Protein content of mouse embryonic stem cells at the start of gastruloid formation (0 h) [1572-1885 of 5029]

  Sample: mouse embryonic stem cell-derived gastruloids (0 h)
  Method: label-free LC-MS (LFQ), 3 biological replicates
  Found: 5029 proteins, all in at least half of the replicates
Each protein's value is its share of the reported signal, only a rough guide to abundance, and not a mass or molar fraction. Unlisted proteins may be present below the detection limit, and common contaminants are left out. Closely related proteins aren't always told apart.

1572. Dhx37; 82 ppm
1573. Adpgk; 81 ppm
1574. Prdx5; 81 ppm
1575. Far1; 81 ppm
1576. Wdr46; 81 ppm
1577. Poldip2; 81 ppm
1578. Rpap1; 81 ppm
1579. Morf4l1; 81 ppm
1580. Fam136a; 81 ppm
1581. Nubp2; 81 ppm
1582. Sec61b; 81 ppm
1583. Osgep; 80 ppm
1584. Ngdn; 80 ppm
1585. Naa10; 80 ppm
1586. Bud31; 80 ppm
1587. Trrap; 80 ppm
1588. Cpsf2; 80 ppm
1589. Cnot9; 80 ppm
1590. Clint1; 80 ppm
1591. Asah1; 80 ppm
1592. Ppp1r8; 80 ppm
1593. Rbm10; 80 ppm
1594. Cpox; 80 ppm
1595. Srsf9; 80 ppm
1596. Cyb5a; 80 ppm
1597. Pno1; 79 ppm
1598. Dut; 79 ppm
1599. Ap3b1; 79 ppm
1600. Pou5f1; 79 ppm
1601. Fam50a; 79 ppm
1602. Helz; 79 ppm
1603. Ankfy1; 79 ppm
1604. Crk; 79 ppm
1605. Acsl4; 79 ppm
1606. Fn1; 79 ppm
1607. Imp3; 79 ppm
1608. Urod; 79 ppm
1609. Baz1a; 79 ppm
1610. Bptf; 79 ppm
1611. Taf15; 78 ppm
1612. Clasp2; 78 ppm
1613. Aaas; 78 ppm
1614. Gabpa; 78 ppm
1615. Pdcd4; 78 ppm
1616. Ube2z; 78 ppm
1617. Snrpc; 78 ppm
1618. Npl; 78 ppm
1619. Pola1; 78 ppm
1620. Ythdf3; 77 ppm
1621. Mrpl10; 77 ppm
1622. Jpt2; 77 ppm
1623. Ppp4c; 77 ppm
1624. Tmco1; 77 ppm
1625. Nmral1; 77 ppm
1626. Eloc; 77 ppm
1627. Spag7; 77 ppm
1628. Nop9; 77 ppm
1629. Rad21; 77 ppm
1630. Akap8; 77 ppm
1631. Hmmr; 77 ppm
1632. Trmt112; 77 ppm
1633. Sec22b; 76 ppm
1634. Prim1; 76 ppm
1635. Top3b; 76 ppm
1636. Opa1; 76 ppm
1637. Pgrmc1; 76 ppm
1638. Nup43; 76 ppm
1639. Rpap3; 76 ppm
1640. Scp2; 76 ppm
1641. Crkl; 76 ppm
1642. Efl1; 76 ppm
1643. Sf3b6; 76 ppm
1644. Nop53; 76 ppm
1645. Ddx52; 76 ppm
1646. Copg2; 75 ppm
1647. Znf207; 75 ppm
1648. Pfdn1; 75 ppm
1649. Arpp19; 75 ppm
1650. Mtdh; 75 ppm
1651. Aldh4a1; 75 ppm
1652. Akap1; 75 ppm
1653. Dus3l; 75 ppm
1654. Igf2r; 75 ppm
1655. Gfus; 75 ppm
1656. Txlng; 74 ppm
1657. Ralb; 74 ppm
1658. Fmr1; 74 ppm
1659. Mtpn; 74 ppm
1660. Sgpl1; 74 ppm
1661. Scrib; 74 ppm
1662. Pgrmc2; 74 ppm
1663. Cdk7; 74 ppm
1664. Pdcd6; 74 ppm
1665. Niban2; 74 ppm
1666. Atp6v1c1; 74 ppm
1667. Sun1; 74 ppm
1668. Eno3; 73 ppm
1669. Abcc4; 73 ppm
1670. Qrich1; 73 ppm
1671. Lamb1; 73 ppm
1672. Tfg; 73 ppm
1673. Fbxo22; 73 ppm
1674. Csnk1a1; 73 ppm
1675. Aldh16a1; 73 ppm
1676. Nup35; 73 ppm
1677. Gnl1; 73 ppm
1678. Thoc1; 73 ppm
1679. Dlg1; 73 ppm
1680. Bpnt1; 72 ppm
1681. Smndc1; 72 ppm
1682. Uqcrq; 72 ppm
1683. Ublcp1; 72 ppm
1684. Tln2; 72 ppm
1685. Stk24; 72 ppm
1686. Chchd3; 72 ppm
1687. Thada; 72 ppm
1688. Ube3a; 72 ppm
1689. Tmed2; 72 ppm
1690. Gatad2b; 71 ppm
1691. Ufl1; 71 ppm
1692. Gtse1; 71 ppm
1693. Dnajc9; 71 ppm
1694. Surf6; 71 ppm
1695. Pgp; 71 ppm
1696. Gapvd1; 71 ppm
1697. Prpf38a; 71 ppm
1698. Mvd; 71 ppm
1699. Coro1b; 71 ppm
1700. Mrps22; 71 ppm
1701. Mad2l1; 71 ppm
1702. Txlna; 71 ppm
1703. Brd2; 71 ppm
1704. Sh3gl1; 71 ppm
1705. Twf1; 71 ppm
1706. Atp1b3; 70 ppm
1707. Gar1; 70 ppm
1708. Cdc23; 70 ppm
1709. Ptpn23; 70 ppm
1710. Naa35; 70 ppm
1711. Tet1; 70 ppm
1712. Ctc1; 70 ppm
1713. Thumpd3; 70 ppm
1714. Csrp1; 70 ppm
1715. Smarcb1; 70 ppm
1716. Slc16a3; 70 ppm
1717. Ints1; 70 ppm
1718. Dnaaf5; 70 ppm
1719. Dync1i2; 70 ppm
1720. Mrps9; 70 ppm
1721. Nup88; 69 ppm
1722. Mta3; 69 ppm
1723. Cmpk1; 69 ppm
1724. Washc4; 69 ppm
1725. Mpi; 69 ppm
1726. Hnrnpdl; 69 ppm
1727. Pycard; 69 ppm
1728. Kdm3b; 69 ppm
1729. Rab18; 69 ppm
1730. Arhgef2; 69 ppm
1731. Rab9a; 69 ppm
1732. Larp7; 69 ppm
1733. Ak1; 69 ppm
1734. Rbm27; 68 ppm
1735. Ube2m; 68 ppm
1736. Coil; 68 ppm
1737. Tmed9; 68 ppm
1738. Dctpp1; 68 ppm
1739. Cstf1; 68 ppm
1740. Prkar1a; 68 ppm
1741. Rbm26; 68 ppm
1742. Mmut; 68 ppm
1743. Thoc5; 68 ppm
1744. Ubr7; 68 ppm
1745. Mrm1; 68 ppm
1746. Msmo1; 68 ppm
1747. Gfm2; 68 ppm
1748. Tle3; 68 ppm
1749. Atad2; 68 ppm
1750. Cstf3; 68 ppm
1751. Gmfg; 67 ppm
1752. Naxe; 67 ppm
1753. Polr2h; 67 ppm
1754. Ube2c; 67 ppm
1755. Dcaf8; 67 ppm
1756. Atp5pf; 67 ppm
1757. Maoa; 67 ppm
1758. Plpbp; 67 ppm
1759. Mesd; 67 ppm
1760. Nub1; 67 ppm
1761. Arf5; 67 ppm
1762. Mrpl15; 67 ppm
1763. Armc10; 67 ppm
1764. Thoc6; 66 ppm
1765. Chtop; 66 ppm
1766. Dbt; 66 ppm
1767. Ddx51; 66 ppm
1768. RtcA; 66 ppm
1769. Prkar2a; 66 ppm
1770. Arf4; 66 ppm
1771. Washc5; 66 ppm
1772. Dnajb6; 66 ppm
1773. Nol8; 66 ppm
1774. Carnmt1; 66 ppm
1775. Hspbp1; 66 ppm
1776. Crabp1; 66 ppm
1777. Rprd1b; 66 ppm
1778. Hip1; 65 ppm
1779. Trmt1; 65 ppm
1780. Pcmt1; 65 ppm
1781. Mrps27; 65 ppm
1782. Cmtr1; 65 ppm
1783. Orc5; 65 ppm
1784. Ppm1a; 65 ppm
1785. Pcm1; 65 ppm
1786. Gna13; 65 ppm
1787. Lsm12; 65 ppm
1788. Macroh2a2; 65 ppm
1789. Tm9sf3; 65 ppm
1790. Tm9sf4; 65 ppm
1791. Acsl3; 65 ppm
1792. Gcat; 65 ppm
1793. Nsa2; 65 ppm
1794. Ppih; 65 ppm
1795. Rhot1; 64 ppm
1796. Cops8; 64 ppm
1797. Arl8a; 64 ppm
1798. Pmvk; 64 ppm
1799. Clasp1; 64 ppm
1800. Fam114a2; 64 ppm
1801. Parn; 64 ppm
1802. Sdhc; 64 ppm
1803. Eif1a; 64 ppm
1804. Casp3; 64 ppm
1805. Aurkb; 64 ppm
1806. Hmox1; 64 ppm
1807. Champ1; 64 ppm
1808. Tra2a; 63 ppm
1809. Pgm2; 63 ppm
1810. Ahcyl1; 63 ppm
1811. Dpf2; 63 ppm
1812. Sbno1; 63 ppm
1813. Sf3b4; 63 ppm
1814. Snx1; 63 ppm
1815. Smarce1; 63 ppm
1816. Stt3b; 63 ppm
1817. Tp53bp1; 63 ppm
1818. Dicer1; 63 ppm
1819. Dhrs7b; 63 ppm
1820. Nemf; 62 ppm
1821. Usp4; 62 ppm
1822. Cnot10; 62 ppm
1823. Xrcc1; 62 ppm
1824. P4ha1; 62 ppm
1825. Get4; 62 ppm
1826. Aacs; 62 ppm
1827. Rbm12; 62 ppm
1828. Psmg2; 62 ppm
1829. Gtf2b; 62 ppm
1830. Lsm2; 62 ppm
1831. Rtf1; 62 ppm
1832. Dnajc11; 62 ppm
1833. Ltn1; 62 ppm
1834. Surf4; 62 ppm
1835. Erlin2; 62 ppm
1836. Fnta; 62 ppm
1837. Prrc2a; 61 ppm
1838. Fkbp9; 61 ppm
1839. Top2b; 61 ppm
1840. Mnat1; 61 ppm
1841. Exosc2; 61 ppm
1842. Ptpn6; 61 ppm
1843. Kif20b; 61 ppm
1844. Tigar; 61 ppm
1845. Strbp; 61 ppm
1846. Nisch; 61 ppm
1847. Nudcd1; 61 ppm
1848. Mri1; 61 ppm
1849. Map2k4; 61 ppm
1850. Kdm5b; 61 ppm
1851. Rrp7a; 61 ppm
1852. Ttc39b; 61 ppm
1853. Stmn2; 61 ppm
1854. Bclaf3; 61 ppm
1855. Nfu1; 61 ppm
1856. Alad; 61 ppm
1857. Stag2; 61 ppm
1858. Dnajb11; 60 ppm
1859. Dctn1; 60 ppm
1860. Rnf17; 60 ppm
1861. Anapc5; 60 ppm
1862. Impa2; 60 ppm
1863. Gorasp2; 60 ppm
1864. Hmox2; 60 ppm
1865. Abcd3; 60 ppm
1866. Sephs1; 60 ppm
1867. Clpp; 60 ppm
1868. Ndufv2; 60 ppm
1869. Zc3h11a; 60 ppm
1870. Rpa3; 60 ppm
1871. Pdk1; 60 ppm
1872. Cpne1; 60 ppm
1873. Exosc9; 60 ppm
1874. Adnp; 59 ppm
1875. Rida; 59 ppm
1876. Vps25; 59 ppm
1877. Emc1; 59 ppm
1878. Tmem11; 59 ppm
1879. Ccnh; 59 ppm
1880. Fam162a; 59 ppm
1881. Pus1; 59 ppm
1882. Gm14295; 59 ppm
1883. Jarid2; 59 ppm
1884. Pcid2; 58 ppm
1885. Bacc1; 58 ppm